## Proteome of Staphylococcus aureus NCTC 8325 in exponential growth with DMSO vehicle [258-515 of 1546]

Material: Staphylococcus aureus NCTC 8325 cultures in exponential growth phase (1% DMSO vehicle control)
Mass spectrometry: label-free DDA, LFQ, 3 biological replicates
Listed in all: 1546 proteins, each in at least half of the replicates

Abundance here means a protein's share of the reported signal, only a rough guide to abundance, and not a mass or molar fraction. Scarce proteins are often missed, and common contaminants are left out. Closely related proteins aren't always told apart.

| gene name | accession | description | share (%) | detected in |
| --- | --- | --- | --- | --- |
| ahpF | O05204 | Alkyl hydroperoxide reductase subunit F | 0.064 | 3/3 |
| SAOUHSC_00485 | Q2G0R1 | Hypoxanthine phosphoribosyltransferase | 0.064 | 3/3 |
| ezrA | Q2FXK8 | Septation ring formation regulator EzrA | 0.063 | 3/3 |
| ftsA | O07325 | Cell division protein FtsA | 0.063 | 3/3 |
| SAOUHSC_00457 | Q2G2X0 | MTS domain-containing protein | 0.063 | 3/3 |
| SAOUHSC_01392 | Q2FYP2 | ABC transporter, ATP-binding protein, putative | 0.063 | 3/3 |
| SAOUHSC_01612 | Q2FY53 | 2-oxoisovalerate dehydrogenase, E1 component, beta subunit, putative | 0.063 | 3/3 |
| rnj1 | Q2FZG9 | Ribonuclease J 1 | 0.063 | 3/3 |
| SAOUHSC_01721 | Q2FXW0 | UPF0297 protein SAOUHSC_01721 | 0.063 | 3/3 |
| SAOUHSC_02372 | Q2FWC6 | DUF2750 domain-containing protein | 0.063 | 3/3 |
| trxA | Q2FZD2 | Thioredoxin | 0.063 | 3/3 |
| SAOUHSC_01838 | Q2FXJ6 | Serine protease HtrA-like | 0.063 | 3/3 |
| ffh | Q2FZ46 | Signal recognition particle protein | 0.062 | 3/3 |
| rnj2 | Q2FZ19 | Ribonuclease J 2 | 0.062 | 3/3 |
| hemL1 | Q2FXR4 | Glutamate-1-semialdehyde 2,1-aminomutase 1 | 0.062 | 3/3 |
| hemC | O34090 | Porphobilinogen deaminase | 0.062 | 3/3 |
| SAOUHSC_02430 | Q2FW75 | ABC transporter periplasmic binding protein, putative | 0.061 | 3/3 |
| rbfA | Q2G2Q4 | Ribosome-binding factor A | 0.061 | 3/3 |
| SAOUHSC_02933 | Q2FV10 | Betaine aldehyde dehydrogenase | 0.061 | 3/3 |
| rpoZ | Q2G1T9 | DNA-directed RNA polymerase subunit omega | 0.061 | 3/3 |
| SAOUHSC_01105 | Q2FZC7 | Iron-sulphur subunit of succinate dehydrogenase, putative | 0.061 | 3/3 |
| pheT | Q2FZD8 | Phenylalanine--tRNA ligase beta subunit | 0.061 | 3/3 |
| cshA | Q2FWH5 | DEAD-box ATP-dependent RNA helicase CshA | 0.06 | 3/3 |
| plsX | Q2FZ55 | Phosphate acyltransferase | 0.06 | 3/3 |
| hutI | Q2FVT6 | Imidazolonepropionase | 0.059 | 3/3 |
| ptsG | Q2G1G8 | PTS system glucose-specific EIICBA component | 0.059 | 3/3 |
| SAOUHSC_01587 | Q2FY78 | Pseudouridine synthase | 0.059 | 3/3 |
| SAOUHSC_00349 | Q2G112 | Single-stranded DNA-binding protein | 0.058 | 3/3 |
| SAOUHSC_00717 | Q2G2G0 | DM13 domain-containing protein | 0.058 | 3/3 |
| betA | Q2FV11 | Oxygen-dependent choline dehydrogenase | 0.057 | 3/3 |
| SAOUHSC_01860 | Q2FXI6 | Thioredoxin domain-containing protein | 0.057 | 3/3 |
| fumC | Q2FX94 | Fumarate hydratase class II | 0.057 | 3/3 |
| atpC | Q2FWF1 | ATP synthase epsilon chain | 0.057 | 3/3 |
| gcvH | Q2FZZ8 | Glycine cleavage system H protein | 0.056 | 3/3 |
| SAOUHSC_00647 | Q2G2E5 | ABC transporter ATP-binding protein | 0.056 | 3/3 |
| dltA | Q2FZW6 | D-alanine--D-alanyl carrier protein ligase | 0.056 | 3/3 |
| SAOUHSC_01794 | Q2FXP2 | Glyceraldehyde-3-phosphate dehydrogenase | 0.056 | 3/3 |
| qoxB | Q2FZK0 | Probable quinol oxidase subunit 1 | 0.055 | 3/3 |
| nusG | Q2G0P2 | Transcription termination/antitermination protein NusG | 0.055 | 3/3 |
| SAOUHSC_02954 | Q2FUZ1 | Putative hemin import ATP-binding protein HrtA | 0.054 | 2/3 |
| SAOUHSC_02423 | Q2FW81 | Probable uridylyltransferase SAOUHSC_02423 | 0.054 | 3/3 |
| SAOUHSC_02243 | Q2FWN9 | Uncharacterized leukocidin-like protein 2 | 0.054 | 3/3 |
| SAOUHSC_01430 | Q2FYL0 | Phosphotransferase system enzyme IIA, putative | 0.054 | 3/3 |
| gyrA | Q2G2Q0 | DNA gyrase subunit A | 0.054 | 3/3 |
| SAOUHSC_02947 | Q2FUZ8 | Sulfite reductase (NADPH) flavoprotein alpha-component, putative | 0.054 | 3/3 |
| SAOUHSC_00835 | Q2FZZ9 | Arsenate reductase | 0.054 | 3/3 |
| SAOUHSC_00489 | Q2G0Q7 | Dihydropteroate synthase | 0.053 | 3/3 |
| der | Q2FYG0 | GTPase Der | 0.052 | 3/3 |
| rplI | Q2G2T3 | Large ribosomal subunit protein bL9 | 0.052 | 3/3 |
| ftsH | Q2G0R0 | ATP-dependent zinc metalloprotease FtsH | 0.052 | 3/3 |
| gpsB | Q2FYI5 | Cell cycle protein GpsB | 0.051 | 3/3 |
| SAOUHSC_01594 | Q2FY71 | Aldo_ket_red domain-containing protein | 0.051 | 3/3 |
| SAOUHSC_02666 | Q2FVN6 | DUF4889 domain-containing protein | 0.051 | 3/3 |
| SAOUHSC_02665 | Q2FVN7 | Putative_PNPOx domain-containing protein | 0.051 | 3/3 |
| SAOUHSC_02859 | Q2FV77 | 3-hydroxy-3-methylglutaryl coenzyme A reductase | 0.049 | 3/3 |
| SAOUHSC_01812 | Q2FXM3 | Uncharacterized protein | 0.049 | 3/3 |
| SAOUHSC_01907 | Q2FXE2 | Aldo_ket_red domain-containing protein | 0.049 | 3/3 |
| SAOUHSC_00153 | Q2G1H0 | Indolepyruvate decarboxylase, putative | 0.049 | 3/3 |
| gcvPB | Q2FY35 | Probable glycine dehydrogenase (decarboxylating) subunit 2 | 0.049 | 3/3 |
| odhB | Q2FYM2 | Dihydrolipoyllysine-residue succinyltransferase component of 2-oxoglutarate dehydrogenase complex | 0.049 | 3/3 |
| SAOUHSC_01782 | Q2FXQ3 | Nudix hydrolase domain-containing protein | 0.049 | 3/3 |
| spoVG | Q2G0S5 | Putative septation protein SpoVG | 0.049 | 3/3 |
| SAOUHSC_00964 | Q2FZN6 | DUF2187 domain-containing protein | 0.049 | 3/3 |
| prfC | Q2FZP4 | Peptide chain release factor 3 | 0.048 | 3/3 |
| SAOUHSC_00483 | Q2G0R3 | S1 RNA binding domain protein | 0.048 | 3/3 |
| msrB | P0A088 | Peptide methionine sulfoxide reductase MsrB | 0.048 | 3/3 |
| odhA | Q2FYM1 | 2-oxoglutarate dehydrogenase E1 component | 0.048 | 3/3 |
| SAOUHSC_00963 | Q2FZN7 | Lipoate--protein ligase | 0.047 | 3/3 |
| SAOUHSC_01858 | Q2FXI8 | tRNA-binding domain-containing protein | 0.047 | 3/3 |
| engB | Q2FXQ8 | Probable GTP-binding protein EngB | 0.047 | 3/3 |
| SAOUHSC_01868 | Q2FXH9 | Putative dipeptidase SAOUHSC_01868 | 0.046 | 3/3 |
| tyrS | Q2FXJ5 | Tyrosine--tRNA ligase | 0.046 | 3/3 |
| SAOUHSC_00536 | Q2G0M4 | Branched-chain-amino-acid aminotransferase | 0.046 | 3/3 |
| SAOUHSC_01601 | Q2FY64 | Alpha-amylase | 0.046 | 3/3 |
| SAOUHSC_02158 | Q2FWW3 | Aminotran_1_2 domain-containing protein | 0.045 | 3/3 |
| SAOUHSC_00452 | Q2G229 | Protein from nitrogen regulatory protein P-II (GLNB) family | 0.045 | 3/3 |
| sepF | Q2FZ86 | Cell division protein SepF | 0.045 | 3/3 |
| SAOUHSC_02381 | Q2FWB7 | Ferritin domain-containing protein | 0.045 | 3/3 |
| SAOUHSC_01054 | Q2G2G7 | UPF0637 protein SAOUHSC_01054 | 0.045 | 3/3 |
| hslU | Q2FZ28 | ATP-dependent protease ATPase subunit HslU | 0.045 | 3/3 |
| SAOUHSC_00873 | Q2FZW2 | NifU domain-containing protein | 0.044 | 3/3 |
| SAOUHSC_01496 | Q2FYF5 | (d)CMP kinase | 0.044 | 3/3 |
| SAOUHSC_01467 | Q2FYI0 | Penicillin-binding protein 2 | 0.044 | 3/3 |
| murA | Q2FWF4 | UDP-N-acetylglucosamine 1-carboxyvinyltransferase | 0.044 | 3/3 |
| SAOUHSC_01673 | Q2FY01 | PhoH domain-containing protein | 0.044 | 3/3 |
| SAOUHSC_01434 | Q2FYK6 | Dihydrofolate reductase | 0.044 | 3/3 |
| metK | Q2G1W4 | S-adenosylmethionine synthase | 0.043 | 3/3 |
| ebpS | Q2FYF1 | Elastin-binding protein EbpS | 0.043 | 3/3 |
| clpB | Q2FZS8 | Chaperone protein ClpB | 0.043 | 3/3 |
| SAOUHSC_02554 | Q2FVW9 | Fe/B12 periplasmic-binding domain-containing protein | 0.043 | 3/3 |
| xpt | Q2G0Y9 | Xanthine phosphoribosyltransferase | 0.043 | 3/3 |
| murG | Q2FYL5 | UDP-N-acetylglucosamine--N-acetylmuramyl-(pentapeptide) pyrophosphoryl-undecaprenol N-acetylglucosamine transferase | 0.043 | 3/3 |
| rho | Q2FWD7 | Transcription termination factor Rho | 0.042 | 3/3 |
| cshB | Q2FY15 | DEAD-box ATP-dependent RNA helicase CshB | 0.042 | 3/3 |
| glmU | Q2G0S3 | Bifunctional protein GlmU | 0.042 | 3/3 |
| glcB | Q2FV87 | PTS system glucoside-specific EIICBA component | 0.042 | 3/3 |
| arcA | Q2FUX7 | Arginine deiminase | 0.042 | 3/3 |
| dnaE | Q9F1K0 | DNA polymerase III subunit alpha | 0.042 | 3/3 |
| SAOUHSC_00937 | Q2G1U3 | Oligoendopeptidase F | 0.042 | 3/3 |
| trpS | Q2FZQ7 | Tryptophan--tRNA ligase | 0.042 | 3/3 |
| gyrB | Q2G274 | DNA gyrase subunit B | 0.042 | 3/3 |
| SAOUHSC_02218 | Q2FWR2 | Conserved hypothetical phage protein | 0.041 | 3/3 |
| valS | Q2FXR8 | Valine--tRNA ligase | 0.041 | 3/3 |
| SAOUHSC_00686 | Q2G0B9 | Uncharacterized protein | 0.041 | 3/3 |
| SAOUHSC_00181 | Q2G1E4 | AP_endonuc_2 domain-containing protein | 0.041 | 3/3 |
| SAOUHSC_01282 | Q2FYZ0 | Glutathione peroxidase | 0.041 | 3/3 |
| SAOUHSC_02544 | Q2FVX8 | Molybdenum cofactor biosynthesis protein B | 0.041 | 3/3 |
| SAOUHSC_01867 | Q2FXI0 | D-alanine aminotransferase | 0.041 | 3/3 |
| murD | Q2FZ92 | UDP-N-acetylmuramoylalanine--D-glutamate ligase | 0.041 | 3/3 |
| metG | Q2G1R9 | Methionine--tRNA ligase | 0.041 | 3/3 |
| purB | Q2G2S0 | Adenylosuccinate lyase | 0.04 | 3/3 |
| SAOUHSC_01487 | Q2FYG5 | Menaquinone biosynthesis methyltransferase, putative | 0.04 | 3/3 |
| ftsY | Q2FZ48 | Signal recognition particle receptor FtsY | 0.04 | 3/3 |
| SAOUHSC_00142 | Q2G1I1 | Formate dehydrogenase | 0.04 | 3/3 |
| SAOUHSC_00228 | Q2G1B7 | Glycosyltransferase family 2 protein | 0.04 | 3/3 |
| dnaA | Q2G2H5 | Chromosomal replication initiator protein DnaA | 0.039 | 3/3 |
| SAOUHSC_02827 | Q2FVA6 | Uncharacterized protein | 0.039 | 3/3 |
| rny | Q2FZ08 | Ribonuclease Y | 0.039 | 3/3 |
| SAOUHSC_01988 | Q2FX89 | Putative tRNA (cytidine(34)-2-O)-methyltransferase | 0.039 | 3/3 |
| dltD | Q2FZW3 | Protein DltD | 0.039 | 3/3 |
| SAOUHSC_01630 | Q2FY36 | Rhodanese domain-containing protein | 0.039 | 3/3 |
| pckA | Q2G1W2 | Phosphoenolpyruvate carboxykinase (ATP) | 0.039 | 3/3 |
| SAOUHSC_00743 | Q2G077 | Ribonucleoside-diphosphate reductase | 0.039 | 3/3 |
| rex | Q2FWL6 | Redox-sensing transcriptional repressor Rex | 0.038 | 3/3 |
| cvfB | Q2FYP3 | Conserved virulence factor B | 0.038 | 3/3 |
| SAOUHSC_02839 | Q2FV95 | L-serine dehydratase | 0.038 | 3/3 |
| SAOUHSC_00830 | Q2G1T4 | N-acetyltransferase domain-containing protein | 0.038 | 3/3 |
| SAOUHSC_01433 | Q2FYK7 | DegV family protein | 0.038 | 3/3 |
| SAOUHSC_01362 | Q2G2M0 | Tautomerase | 0.037 | 3/3 |
| purC | Q2FZJ3 | Phosphoribosylaminoimidazole-succinocarboxamide synthase | 0.037 | 3/3 |
| SAOUHSC_02125 | Q2G1Y1 | His repressor | 0.037 | 3/3 |
| SAOUHSC_02613 | Q2FVS9 | MOSC domain-containing protein | 0.037 | 3/3 |
| scdA | P72360 | Iron-sulfur cluster repair protein ScdA | 0.037 | 3/3 |
| SAOUHSC_00438 | Q2G0T9 | Alpha amylase family protein, putative | 0.037 | 3/3 |
| zwf | Q2FY66 | Glucose-6-phosphate 1-dehydrogenase | 0.037 | 3/3 |
| SAOUHSC_01192 | Q2FZ59 | Alkaline shock protein 23 | 0.037 | 3/3 |
| rsmG | Q2FUQ4 | Ribosomal RNA small subunit methyltransferase G | 0.037 | 3/3 |
| SAOUHSC_00467 | Q2G0S7 | Hypoxanthine-guanine phosphoribosyltransferase | 0.036 | 3/3 |
| cysS | Q2G2M6 | Cysteine--tRNA ligase | 0.036 | 3/3 |
| hslV | Q2FZ29 | ATP-dependent protease subunit HslV | 0.036 | 3/3 |
| arcC2 | Q7X2S2 | Carbamate kinase 2 | 0.036 | 3/3 |
| SAOUHSC_02699 | Q2FVL2 | Amino acid ABC transporter substrate-binding protein | 0.036 | 3/3 |
| rpoY | Q2FZG8 | DNA-directed RNA polymerase subunit epsilon | 0.036 | 3/3 |
| SAOUHSC_01622 | Q2FY44 | Alkaline shock protein 23 | 0.035 | 3/3 |
| alaS | Q2FXV9 | Alanine--tRNA ligase | 0.035 | 3/3 |
| pepT | Q2G064 | Peptidase T | 0.035 | 3/3 |
| SAOUHSC_02145 | Q2FWX6 | Uncharacterized protein | 0.035 | 3/3 |
| sbnA | Q2G1N3 | N-(2-amino-2-carboxyethyl)-L-glutamate synthase | 0.035 | 3/3 |
| proS | Q2G1Z4 | Proline--tRNA ligase | 0.035 | 3/3 |
| prmA | Q2FXZ4 | Ribosomal protein L11 methyltransferase | 0.035 | 3/3 |
| SAOUHSC_01884 | Q2FXG3 | Proline dehydrogenase | 0.034 | 3/3 |
| hemL2 | Q2G283 | Glutamate-1-semialdehyde 2,1-aminomutase 2 | 0.034 | 3/3 |
| murT | Q2FWZ9 | Lipid II isoglutaminyl synthase (glutamine-hydrolyzing) subunit MurT | 0.034 | 3/3 |
| walR | Q2G2U6 | Transcriptional regulatory protein WalR | 0.034 | 3/3 |
| SAOUHSC_02684 | Q2FVL8 | Assimilatory nitrite reductase | 0.034 | 3/3 |
| SAOUHSC_02417 | Q2FW86 | Iron-sulfur cluster carrier protein | 0.034 | 3/3 |
| SAOUHSC_02778 | Q2FVD5 | Uncharacterized oxidoreductase SAOUHSC_02778 | 0.034 | 3/3 |
| argR | Q2FY49 | Arginine repressor | 0.034 | 3/3 |
| SAOUHSC_01968 | Q2G2F0 | HIT domain-containing protein | 0.034 | 3/3 |
| SAOUHSC_01576 | Q2FY88 | Exonuclease family | 0.033 | 3/3 |
| rsbW | Q2FWJ3 | Serine-protein kinase RsbW | 0.033 | 3/3 |
| SAOUHSC_00736 | Q2G084 | Putative lipid kinase SAOUHSC_00736 | 0.033 | 3/3 |
| ptpA | Q2FX12 | Low molecular weight protein-tyrosine-phosphatase PtpA | 0.033 | 3/3 |
| sigA | P0A0J0 | RNA polymerase sigma factor SigA | 0.033 | 3/3 |
| carB | Q2FZ72 | Carbamoyl phosphate synthase large chain | 0.033 | 3/3 |
| SAOUHSC_01408 | Q2FYM7 | TelA-like protein SAOUHSC_01408 | 0.033 | 3/3 |
| SAOUHSC_01999 | Q2G280 | NADH-dependent peroxiredoxin | 0.033 | 3/3 |
| lipA | Q2FZX4 | Lipoyl synthase | 0.033 | 3/3 |
| nfo | Q2FY16 | Probable endonuclease 4 | 0.033 | 3/3 |
| atpE | Q2G2F6 | ATP synthase subunit c | 0.032 | 3/3 |
| murF | Q2FWH4 | UDP-N-acetylmuramoyl-tripeptide--D-alanyl-D-alanine ligase | 0.032 | 3/3 |
| SAOUHSC_01623 | Q2FY43 | Biotin carboxylase | 0.032 | 3/3 |
| aspS | Q2FXU5 | Aspartate--tRNA ligase | 0.032 | 3/3 |
| SAOUHSC_01413 | Q2G2J8 | Uncharacterized protein SAOUHSC_01413 | 0.032 | 3/3 |
| SAOUHSC_00845 | Q2FZY9 | UPF0337 protein SAOUHSC_00845 | 0.032 | 3/3 |
| tdk | Q2FWD9 | Thymidine kinase | 0.032 | 3/3 |
| saeR | Q2G2G2 | Response regulator SaeR | 0.032 | 3/3 |
| cgoX | Q2FXA5 | Coproporphyrinogen III oxidase | 0.032 | 3/3 |
| rsfS | Q2G298 | Ribosomal silencing factor RsfS | 0.032 | 3/3 |
| SAOUHSC_01107 | Q2FZC5 | dITP/XTP pyrophosphatase | 0.032 | 3/3 |
| sbi | Q2FVK5 | Immunoglobulin-binding protein Sbi | 0.032 | 3/3 |
| polC | Q2G1Z8 | DNA polymerase III PolC-type | 0.031 | 3/3 |
| SAOUHSC_01852 | Q2G248 | Chorismate mutase domain-containing protein | 0.031 | 3/3 |
| SAOUHSC_02241 | Q2FWP0 | Uncharacterized leukocidin-like protein 1 | 0.031 | 3/3 |
| purA | Q2G1S3 | Adenylosuccinate synthetase | 0.031 | 3/3 |
| SAOUHSC_02568 | Q2G270 | bPH_3 domain-containing protein | 0.031 | 3/3 |
| atl | Q2FZK7 | Bifunctional autolysin | 0.031 | 3/3 |
| folE2 | Q2G0L1 | GTP cyclohydrolase FolE2 | 0.031 | 3/3 |
| SAOUHSC_01323 | Q2FYV1 | Cof-type HAD-IIB family hydrolase | 0.031 | 3/3 |
| mnmG | Q2FUQ3 | tRNA uridine 5-carboxymethylaminomethyl modification enzyme MnmG | 0.03 | 3/3 |
| SAOUHSC_02092 | Q2FX14 | Aminopeptidase PepS, putative | 0.03 | 3/3 |
| SAOUHSC_01933 | Q2FXD0 | Site-specific DNA-methyltransferase (adenine-specific) | 0.03 | 3/3 |
| SAOUHSC_02597 | Q2FVU4 | PTS system component, putative | 0.03 | 3/3 |
| rbsK | Q2G1A6 | Ribokinase | 0.03 | 3/3 |
| SAOUHSC_01338 | Q2FYT7 | UPF0154 protein SAOUHSC_01338 | 0.03 | 3/3 |
| tarL | Q2G1B8 | Teichoic acid ribitol-phosphate polymerase TarL | 0.03 | 3/3 |
| SAOUHSC_01969 | Q2G2T0 | YtxH domain-containing protein | 0.03 | 3/3 |
| sbcC | Q2FYT3 | Nuclease SbcCD subunit C | 0.03 | 3/3 |
| SAOUHSC_00128 | Q2G1J4 | Cap5O protein/UDP-N-acetyl-D-mannosaminuronic acid dehydrogenase | 0.03 | 3/3 |
| SAOUHSC_02143 | Q2FWX8 | Uncharacterized protein SAOUHSC_02143 | 0.029 | 3/3 |
| SAOUHSC_01317 | Q2FYV7 | NERD domain-containing protein | 0.029 | 3/3 |
| groES | Q2FWN3 | Co-chaperonin GroES | 0.029 | 3/3 |
| SAOUHSC_01646 | Q2FY27 | Glucokinase | 0.029 | 3/3 |
| femX | Q2FVZ4 | Lipid II:glycine glycyltransferase | 0.029 | 3/3 |
| SAOUHSC_01438 | Q2FYK2 | Nfu_N domain-containing protein | 0.029 | 3/3 |
| SAOUHSC_01120 | Q2G1X1 | Uncharacterized protein | 0.029 | 3/3 |
| arcC1 | Q2FZA9 | Carbamate kinase 1 | 0.029 | 3/3 |
| SAOUHSC_00849 | Q2FZY5 | Probable cysteine desulfurase | 0.028 | 3/3 |
| SAOUHSC_02574 | Q2G1W0 | 6-phosphogluconate dehydrogenase, decarboxylating | 0.028 | 3/3 |
| purE | Q2FZJ5 | N5-carboxyaminoimidazole ribonucleotide mutase | 0.028 | 3/3 |
| SAOUHSC_02133 | Q2G235 | Nicotinate phosphoribosyltransferase | 0.028 | 3/3 |
| SAOUHSC_02891 | Q2FV48 | HTH tetR-type domain-containing protein | 0.028 | 3/3 |
| ald2 | Q2FXL7 | Alanine dehydrogenase 2 | 0.027 | 3/3 |
| SAOUHSC_01265 | Q2FZ06 | TIGR00282 family metallophosphoesterase | 0.027 | 3/3 |
| murE | Q2FZP6 | UDP-N-acetylmuramoyl-L-alanyl-D-glutamate--L-lysine ligase | 0.027 | 3/3 |
| SAOUHSC_02396 | Q2FWA2 | Cof-type HAD-IIB family hydrolase | 0.027 | 3/3 |
| SAOUHSC_02087 | Q2FX19 | Conserved hypothetical phage protein | 0.027 | 3/3 |
| SAOUHSC_01828 | Q2FXK7 | GAF domain protein | 0.027 | 3/3 |
| SAOUHSC_00819 | Q2G009 | Cold shock protein CspA | 0.027 | 3/3 |
| recG | O50581 | ATP-dependent DNA helicase RecG | 0.027 | 3/3 |
| SAOUHSC_00877 | Q2FZV8 | Fe-S_biosyn domain-containing protein | 0.027 | 3/3 |
| queF | Q2G081 | NADPH-dependent 7-cyano-7-deazaguanine reductase | 0.027 | 3/3 |
| hisS | Q2FXU4 | Histidine--tRNA ligase | 0.027 | 3/3 |
| ribH | Q2FXG2 | 6,7-dimethyl-8-ribityllumazine synthase | 0.027 | 3/3 |
| SAOUHSC_00344 | Q2G117 | Mechanosensitive ion channel family protein | 0.026 | 3/3 |
| SAOUHSC_02935 | Q2FV08 | HTH-type transcriptional regulator | 0.026 | 3/3 |
| accA | Q2FXM7 | Acetyl-coenzyme A carboxylase carboxyl transferase subunit alpha | 0.026 | 3/3 |
| fmt | Q2FZ68 | Methionyl-tRNA formyltransferase | 0.026 | 3/3 |
| fbp | Q2FVB2 | Fructose-1,6-bisphosphatase class 3 | 0.026 | 3/3 |
| SAOUHSC_00513 | Q2G2M3 | Putative TrmH family tRNA/rRNA methyltransferase | 0.026 | 3/3 |
| SAOUHSC_02093 | Q2FX13 | UPF0435 protein SAOUHSC_02093 | 0.026 | 3/3 |
| SAOUHSC_01604 | Q2FY61 | VOC domain-containing protein | 0.026 | 3/3 |
| SAOUHSC_00910 | Q2FZT0 | FeS_assembly_P domain-containing protein | 0.026 | 3/3 |
| clpL | Q2FV74 | ATP-dependent Clp protease ATP-binding subunit ClpL | 0.026 | 3/3 |
| SAOUHSC_00336 | Q2G124 | Probable acetyl-CoA acyltransferase | 0.025 | 3/3 |
| hprK | Q2G045 | HPr kinase/phosphorylase | 0.025 | 3/3 |
| SAOUHSC_02402 | Q2FW97 | Mannitol-specific phosphotransferase enzyme IIA component | 0.025 | 3/3 |
| SAOUHSC_00850 | Q2FZY4 | NifU_N domain-containing protein | 0.025 | 3/3 |
| SAOUHSC_01244 | Q2G2D1 | YlxR domain-containing protein | 0.025 | 3/3 |
| SAOUHSC_02363 | Q2FWD6 | Putative aldehyde dehydrogenase | 0.025 | 3/3 |
| perR | Q2G282 | Peroxide-responsive repressor PerR | 0.025 | 3/3 |
| rsmA | Q2G0T0 | Ribosomal RNA small subunit methyltransferase A | 0.025 | 3/3 |
| hslO | Q2G0Q9 | 33 kDa chaperonin | 0.025 | 3/3 |
| spx | Q2G1U6 | Global transcriptional regulator Spx | 0.025 | 3/3 |
| ruvA | Q2FXT3 | Holliday junction branch migration complex subunit RuvA | 0.025 | 3/3 |
| ddl | Q2FWH3 | D-alanine--D-alanine ligase | 0.025 | 3/3 |
| SAOUHSC_01816 | Q2FXL9 | Uncharacterized peptidase SAOUHSC_01816 | 0.025 | 3/3 |
| trmFO | Q2FZ31 | Methylenetetrahydrofolate--tRNA-(uracil-5-)-methyltransferase TrmFO | 0.025 | 3/3 |
| SAOUHSC_00903 | Q2FZT7 | Signal peptidase I | 0.024 | 3/3 |
| femA | Q2FYR2 | Aminoacyltransferase FemA | 0.024 | 3/3 |
| secD | Q2FXT8 | Multifunctional fusion protein | 0.024 | 3/3 |
| SAOUHSC_01138 | Q2FZA1 | Uncharacterized N-acetyltransferase SAOUHSC_01138 | 0.024 | 3/3 |
| gmk | Q2G1U0 | Guanylate kinase | 0.024 | 3/3 |
| pheS | Q2FZD9 | Phenylalanine--tRNA ligase alpha subunit | 0.024 | 3/3 |
| SAOUHSC_00542 | Q2G0L8 | Cof-type HAD-IIB family hydrolase | 0.024 | 3/3 |
| SAOUHSC_01051 | Q2G2G5 | DUF4064 domain-containing protein | 0.024 | 3/3 |
| hemE | Q2FXA3 | Uroporphyrinogen decarboxylase | 0.024 | 3/3 |
| lepA | Q2FXY7 | Elongation factor 4 | 0.024 | 3/3 |